**rmlC – dTDP-4-dehydrorhamnose 3,5-epimerase in Pseudomonas aeruginosa**

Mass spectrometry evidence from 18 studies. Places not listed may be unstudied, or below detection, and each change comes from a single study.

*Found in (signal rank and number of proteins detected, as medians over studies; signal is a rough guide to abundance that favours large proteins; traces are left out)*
  pellicle biofilm [#160 of 1800 (1 study)]
  cultured cells (Pseudomonas aeruginosa with Pseudomonas phage WCHPA-P1) [#490 of 3400 (1 study)]
  cultured cells [#580 of 2700 (14 studies, middle half 340 to 730)]
  cultured cells (Pseudomonas aeruginosa with Pseudomonas phage phiKZ) [#730 of 3000 (2 studies, 490 to 960)]
  intracellular in epithelial cells (Pseudomonas aeruginosa with Homo sapiens) [#1200 of 4200 (1 study)]

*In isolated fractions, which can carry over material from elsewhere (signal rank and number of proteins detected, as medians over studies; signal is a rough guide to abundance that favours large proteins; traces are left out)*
  cultured cells, soluble fraction [#320 of 2200 (1 study)]
  cultured cells, membranes [#550 of 3600 (1 study)]

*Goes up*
  hydrogen peroxide (2 h) vs untreated 2 h control — Pseudomonas aeruginosa clinical isolate LESB58 grown in cation-adjusted Mueller-Hinton broth — 2× (n=4)

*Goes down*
  oxaborole-resistant mutant 11 vs wild type — Pseudomonas aeruginosa cultured in LB medium to early stationary phase — 1.6× (n=4)
  nutrient-replete growth vs 48 h nitrogen starvation — Pseudomonas aeruginosa UCBPP-PA14 cells in MOPS minimal medium — 2.9× (n=4)